# CL 16:1_18:1_18:1_20:4

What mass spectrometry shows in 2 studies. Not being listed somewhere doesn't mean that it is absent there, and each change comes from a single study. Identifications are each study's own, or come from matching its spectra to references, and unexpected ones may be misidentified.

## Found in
- A549 cells (Homo sapiens): 1 study
- A549 cells (Homo sapiens with Rickettsia parkeri): 1 study
- optic tectum (Xenopus laevis): 1 study